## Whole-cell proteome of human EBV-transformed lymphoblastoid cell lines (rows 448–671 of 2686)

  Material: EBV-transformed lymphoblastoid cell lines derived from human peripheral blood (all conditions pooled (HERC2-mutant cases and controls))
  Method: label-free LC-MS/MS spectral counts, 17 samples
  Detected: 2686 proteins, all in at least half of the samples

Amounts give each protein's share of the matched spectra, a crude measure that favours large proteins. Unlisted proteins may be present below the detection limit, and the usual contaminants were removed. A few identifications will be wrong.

448. SH3KBP1 (SH3 domain-containing kinase-binding protein 1)  0.058%
449. IRF4 (Interferon regulatory factor 4)  0.058%
450. CHMP4B (Charged multivesicular body protein 4b)  0.058%
451. RFTN1 (Raftlin)  0.058%
452. USP14 (Ubiquitin carboxyl-terminal hydrolase 14)  0.057%
453. CCAR2 (Cell cycle and apoptosis regulator protein 2)  0.057%
454. RPS16 (Small ribosomal subunit protein uS9)  0.057%
455. ATP5PB (ATP synthase peripheral stalk subunit b, mitochondrial)  0.057%
456. PSMA1 (Proteasome subunit alpha type-1)  0.057%
457. PLIN3 (Perilipin-3)  0.057%
458. RAD50 (DNA repair protein RAD50)  0.057%
459. HLA-B (HLA class I histocompatibility antigen, B alpha chain)  0.057%
460. FH (Fumarate hydratase, mitochondrial)  0.057%
461. FLNB (Filamin-B)  0.057%
462. SSRP1 (FACT complex subunit SSRP1)  0.057%
463. TCOF1 (Treacle protein)  0.056%
464. GOT2 (Aspartate aminotransferase, mitochondrial)  0.056%
465. PDHA1 (Pyruvate dehydrogenase E1 component subunit alpha, somatic form, mitochondrial)  0.056%
466. MACROH2A1 (Core histone macro-H2A.1)  0.056%
467. ACIN1 (Apoptotic chromatin condensation inducer in the nucleus)  0.056%
468. RPS5 (Small ribosomal subunit protein uS7)  0.056%
469. NARS1 (Asparagine--tRNA ligase, cytoplasmic)  0.056%
470. RANGAP1 (Ran GTPase-activating protein 1)  0.056%
471. PSMA7 (Proteasome subunit alpha type-7)  0.056%
472. H1-5 (Histone H1.5)  0.056%
473. PSMC4 (26S proteasome regulatory subunit 6B)  0.056%
474. CORO7 (Coronin-7)  0.056%
475. OXSR1 (Serine/threonine-protein kinase OSR1)  0.055%
476. SMC3 (Structural maintenance of chromosomes protein 3)  0.055%
477. G3BP1 (Ras GTPase-activating protein-binding protein 1)  0.055%
478. NAP1L1 (Nucleosome assembly protein 1-like 1)  0.055%
479. PSMB8 (Proteasome subunit beta type-8)  0.055%
480. SEC31A (Protein transport protein Sec31A)  0.055%
481. DDX18 (ATP-dependent RNA helicase DDX18)  0.055%
482. ST13 (Hsc70-interacting protein)  0.055%
483. CYFIP2 (Cytoplasmic FMR1-interacting protein 2)  0.055%
484. PARK7 (Parkinson disease protein 7)  0.055%
485. CDC37 (Hsp90 co-chaperone Cdc37)  0.055%
486. NAA15 (N-alpha-acetyltransferase 15, NatA auxiliary subunit)  0.055%
487. ERP29 (Endoplasmic reticulum resident protein 29)  0.055%
488. UBAP2L (Ubiquitin-associated protein 2-like)  0.054%
489. ERP44 (Endoplasmic reticulum resident protein 44)  0.054%
490. RPL15 (Large ribosomal subunit protein eL15)  0.054%
491. SAMHD1 (Deoxynucleoside triphosphate triphosphohydrolase SAMHD1)  0.054%
492. RPS6 (Small ribosomal subunit protein eS6)  0.054%
493. GLUD1 (Glutamate dehydrogenase 1, mitochondrial)  0.054%
494. AHSA1 (Activator of 90 kDa heat shock protein ATPase homolog 1)  0.054%
495. APEH (Acylamino-acid-releasing enzyme)  0.054%
496. LSP1 (Lymphocyte-specific protein 1)  0.054%
497. RPS10 (Small ribosomal subunit protein eS10)  0.054%
498. VDAC3 (Non-selective voltage-gated ion channel VDAC3)  0.054%
499. CBX5 (Chromobox protein homolog 5)  0.054%
500. EIF2S1 (Eukaryotic translation initiation factor 2 subunit 1)  0.054%
501. OLA1 (Obg-like ATPase 1)  0.053%
502. ANXA7 (Annexin A7)  0.053%
503. RCC2 (Protein RCC2)  0.053%
504. HPRT1 (Hypoxanthine-guanine phosphoribosyltransferase)  0.053%
505. ECH1 (Delta(3,5)-Delta(2,4)-dienoyl-CoA isomerase, mitochondrial)  0.053%
506. PRDX6 (Peroxiredoxin-6)  0.053%
507. DNAJA1 (DnaJ homolog subfamily A member 1)  0.053%
508. SLC25A3 (Solute carrier family 25 member 3)  0.053%
509. MVP (Major vault protein)  0.053%
510. RPL17 (Large ribosomal subunit protein uL22)  0.053%
511. DDX39B (Spliceosome RNA helicase DDX39B)  0.053%
512. RRP12 (RRP12-like protein)  0.053%
513. SEPTIN9 (Septin-9)  0.053%
514. CBX3 (Chromobox protein homolog 3)  0.053%
515. RAP1A (Ras-related protein Rap-1A)  0.053%
516. EIF3D (Eukaryotic translation initiation factor 3 subunit D)  0.053%
517. PPM1G (Protein phosphatase 1G)  0.053%
518. HADHB (Trifunctional enzyme subunit beta, mitochondrial)  0.052%
519. OAS3 (2'-5'-oligoadenylate synthase 3)  0.052%
520. BTK (Tyrosine-protein kinase BTK)  0.052%
521. NCKAP1L (Nck-associated protein 1-like)  0.052%
522. HDGF (Hepatoma-derived growth factor)  0.052%
523. DNM2 (Dynamin-2)  0.052%
524. RPS17 (Small ribosomal subunit protein eS17)  0.052%
525. STK4 (Serine/threonine-protein kinase 4)  0.052%
526. DLD (Dihydrolipoyl dehydrogenase, mitochondrial)  0.052%
527. PFKM (ATP-dependent 6-phosphofructokinase, muscle type)  0.052%
528. H2AX (Histone H2AX)  0.052%
529. STMN1 (Stathmin)  0.052%
530. SAE1 (SUMO-activating enzyme subunit 1)  0.052%
531. PCK2 (Phosphoenolpyruvate carboxykinase [GTP], mitochondrial)  0.052%
532. APRT (Adenine phosphoribosyltransferase)  0.051%
533. RBM39 (RNA-binding protein 39)  0.051%
534. HNRNPD (Heterogeneous nuclear ribonucleoprotein D0)  0.051%
535. PSIP1 (PC4 and SFRS1-interacting protein)  0.051%
536. PSMB1 (Proteasome subunit beta type-1)  0.051%
537. CMPK1 (UMP-CMP kinase)  0.051%
538. GMPS (GMP synthase [glutamine-hydrolyzing])  0.051%
539. PTMA (Prothymosin alpha)  0.051%
540. PSMD12 (26S proteasome non-ATPase regulatory subunit 12)  0.051%
541. NAPA (Alpha-soluble NSF attachment protein)  0.051%
542. APEX1 (DNA repair nuclease/redox regulator APEX1)  0.051%
543. MYL6 (Myosin light polypeptide 6)  0.051%
544. SART3 (Spliceosome associated factor 3, U4/U6 recycling protein)  0.051%
545. FLII (Protein flightless-1 homolog)  0.05%
546. LNPEP (Leucyl-cystinyl aminopeptidase)  0.05%
547. TRIM25 (E3 ubiquitin/ISG15 ligase TRIM25)  0.05%
548. HNRNPDL (Heterogeneous nuclear ribonucleoprotein D-like)  0.05%
549. ENO2 (Gamma-enolase)  0.05%
550. CALU (Calumenin)  0.05%
551. PRDX5 (Peroxiredoxin-5, mitochondrial)  0.05%
552. G6PD (Glucose-6-phosphate 1-dehydrogenase)  0.05%
553. AP2A1 (AP-2 complex subunit alpha-1)  0.05%
554. RPS15A (Small ribosomal subunit protein uS8)  0.05%
555. RHOA (Transforming protein RhoA)  0.05%
556. PTPN1 (Tyrosine-protein phosphatase non-receptor type 1)  0.05%
557. ELAVL1 (ELAV-like protein 1)  0.05%
558. COTL1 (Coactosin-like protein)  0.05%
559. RPL10 (Large ribosomal subunit protein uL16)  0.049%
560. NUP160 (Nuclear pore complex protein Nup160)  0.049%
561. PSMB3 (Proteasome subunit beta type-3)  0.049%
562. PSMA6 (Proteasome subunit alpha type-6)  0.049%
563. ACADVL (Very long-chain specific acyl-CoA dehydrogenase, mitochondrial)  0.049%
564. EEF1B2 (Elongation factor 1-beta)  0.049%
565. ECHS1 (Enoyl-CoA hydratase, mitochondrial)  0.049%
566. PSMA4 (Proteasome subunit alpha type-4)  0.049%
567. DOCK8 (Dedicator of cytokinesis protein 8)  0.049%
568. PPP1R12A (Protein phosphatase 1 regulatory subunit 12A)  0.049%
569. ATP5F1C (ATP synthase F(1) complex subunit gamma, mitochondrial)  0.049%
570. ARF4 (ADP-ribosylation factor 4)  0.049%
571. RECQL (ATP-dependent DNA helicase Q1)  0.049%
572. RPL23 (Large ribosomal subunit protein uL14)  0.049%
573. PTGES3 (Prostaglandin E synthase 3)  0.049%
574. UBE2L3 (Ubiquitin-conjugating enzyme E2 L3)  0.049%
575. HK2 (Hexokinase-2)  0.049%
576. FTSJ3 (pre-rRNA 2'-O-ribose RNA methyltransferase FTSJ3)  0.049%
577. SEC22B (Vesicle-trafficking protein SEC22b)  0.049%
578. TARDBP (TAR DNA-binding protein 43)  0.049%
579. PPP1R7 (Protein phosphatase 1 regulatory subunit 7)  0.048%
580. PSMC6 (26S proteasome regulatory subunit 10B)  0.048%
581. SQOR (Sulfide:quinone oxidoreductase, mitochondrial)  0.048%
582. AKR1B1 (Aldo-keto reductase family 1 member B1)  0.048%
583. SF3B2 (Splicing factor 3B subunit 2)  0.048%
584. CSDE1 (Cold shock domain-containing protein E1)  0.048%
585. UBA2 (SUMO-activating enzyme subunit 2)  0.048%
586. DDX6 (Probable ATP-dependent RNA helicase DDX6)  0.048%
587. MTA2 (Metastasis-associated protein MTA2)  0.048%
588. CALM1 (Calmodulin)  0.048%
589. KIF5B (Kinesin-1 heavy chain)  0.048%
590. SNRNP70 (U1 small nuclear ribonucleoprotein 70 kDa)  0.047%
591. GRB2 (Growth factor receptor-bound protein 2)  0.047%
592. CPNE3 (Copine-3)  0.047%
593. ERAP1 (Endoplasmic reticulum aminopeptidase 1)  0.047%
594. NFKB2 (Nuclear factor NF-kappa-B p100 subunit)  0.047%
595. HARS1 (Histidine--tRNA ligase, cytoplasmic)  0.047%
596. ETFB (Electron transfer flavoprotein subunit beta)  0.047%
597. ADA (Adenosine deaminase)  0.047%
598. SRP54 (Signal recognition particle subunit SRP54)  0.047%
599. DUT (Deoxyuridine 5'-triphosphate nucleotidohydrolase, mitochondrial)  0.047%
600. PPA2 (Inorganic pyrophosphatase 2, mitochondrial)  0.047%
601. PDHB (Pyruvate dehydrogenase E1 component subunit beta, mitochondrial)  0.047%
602. PUF60 (Poly(U)-binding-splicing factor PUF60)  0.047%
603. ATP6V1A (V-type proton ATPase catalytic subunit A)  0.046%
604. API5 (Apoptosis inhibitor 5)  0.046%
605. CAPN1 (Calpain-1 catalytic subunit)  0.046%
606. HDAC1 (Histone deacetylase 1)  0.046%
607. CDC42 (Cell division control protein 42 homolog)  0.046%
608. VASP (Vasodilator-stimulated phosphoprotein)  0.046%
609. GLO1 (Lactoylglutathione lyase)  0.046%
610. TCEA1 (Transcription elongation factor A protein 1)  0.046%
611. SNRNP40 (U5 small nuclear ribonucleoprotein 40 kDa protein)  0.046%
612. SKP1 (S-phase kinase-associated protein 1)  0.046%
613. PDS5B (Sister chromatid cohesion protein PDS5 homolog B)  0.046%
614. H1-4 (Histone H1.4)  0.046%
615. ATP5PO (ATP synthase peripheral stalk subunit OSCP, mitochondrial)  0.046%
616. DDOST (Dolichyl-diphosphooligosaccharide--protein glycosyltransferase 48 kDa subunit)  0.046%
617. INPP5D (Phosphatidylinositol 3,4,5-trisphosphate 5-phosphatase 1)  0.046%
618. STRAP (Serine-threonine kinase receptor-associated protein)  0.046%
619. PTK2B (Protein-tyrosine kinase 2-beta)  0.045%
620. TTLL12 (Tubulin--tyrosine ligase-like protein 12)  0.045%
621. SNX2 (Sorting nexin-2)  0.045%
622. CDC5L (Cell division cycle 5-like protein)  0.045%
623. EIF4A2 (Eukaryotic initiation factor 4A-II)  0.045%
624. ACAA2 (3-ketoacyl-CoA thiolase, mitochondrial)  0.045%
625. NUDT5 (ADP-sugar pyrophosphatase)  0.045%
626. FDXR (NADPH:adrenodoxin oxidoreductase, mitochondrial)  0.045%
627. FKBP5 (Peptidyl-prolyl cis-trans isomerase FKBP5)  0.045%
628. PAK2 (Serine/threonine-protein kinase PAK 2)  0.045%
629. NCAPD2 (Condensin complex subunit 1)  0.045%
630. GTPBP4 (GTP-binding protein 4)  0.045%
631. RPL8 (Large ribosomal subunit protein uL2)  0.045%
632. HSPB1 (Heat shock protein beta-1)  0.045%
633. NME2 (Nucleoside diphosphate kinase B)  0.045%
634. STK10 (Serine/threonine-protein kinase 10)  0.045%
635. SAFB (Scaffold attachment factor B1)  0.044%
636. PSAT1 (Phosphoserine aminotransferase)  0.044%
637. THOP1 (Thimet oligopeptidase)  0.044%
638. ETF1 (Eukaryotic peptide chain release factor subunit 1)  0.044%
639. OTUB1 (Ubiquitin thioesterase OTUB1)  0.044%
640. MAPRE1 (Microtubule-associated protein RP/EB family member 1)  0.044%
641. UBE2N (Ubiquitin-conjugating enzyme E2 N)  0.044%
642. MTREX (Exosome RNA helicase MTR4)  0.044%
643. PNPT1 (Polyribonucleotide nucleotidyltransferase 1, mitochondrial)  0.044%
644. RCC1 (Regulator of chromosome condensation)  0.044%
645. SRRT (Serrate RNA effector molecule homolog)  0.044%
646. GBF1 (Golgi-specific brefeldin A-resistance guanine nucleotide exchange factor 1)  0.044%
647. MACF1 (Microtubule-actin cross-linking factor 1, isoforms 1/2/3/4/5)  0.044%
648. EIF3G (Eukaryotic translation initiation factor 3 subunit G)  0.044%
649. PPP2R2A (Serine/threonine-protein phosphatase 2A 55 kDa regulatory subunit B alpha isoform)  0.044%
650. NFKB1 (Nuclear factor NF-kappa-B p105 subunit)  0.044%
651. EIF4H (Eukaryotic translation initiation factor 4H)  0.044%
652. IPO9 (Importin-9)  0.044%
653. RASAL3 (RAS protein activator like-3)  0.044%
654. HNRNPH3 (Heterogeneous nuclear ribonucleoprotein H3)  0.043%
655. ANP32E (Acidic leucine-rich nuclear phosphoprotein 32 family member E)  0.043%
656. RSL1D1 (Ribosomal L1 domain-containing protein 1)  0.043%
657. SNRPA1 (U2 small nuclear ribonucleoprotein A')  0.043%
658. EIF2A (Eukaryotic translation initiation factor 2A)  0.043%
659. MYL12B (Myosin regulatory light chain 12B)  0.043%
660. ZRANB2 (Zinc finger Ran-binding domain-containing protein 2)  0.043%
661. HSPA4L (Heat shock 70 kDa protein 4L)  0.043%
662. POLR2B (DNA-directed RNA polymerase II subunit RPB2)  0.043%
663. TMOD3 (Tropomodulin-3)  0.043%
664. BUB3 (Mitotic checkpoint protein BUB3)  0.043%
665. RPL13 (Large ribosomal subunit protein eL13)  0.043%
666. ACAT2 (Acetyl-CoA acetyltransferase, cytosolic)  0.043%
667. ELMO1 (Engulfment and cell motility protein 1)  0.043%
668. CAPNS1 (Calpain small subunit 1)  0.043%
669. PSMC1 (26S proteasome regulatory subunit 4)  0.043%
670. SRM (Spermidine synthase)  0.043%
671. FDPS (Farnesyl pyrophosphate synthase)  0.042%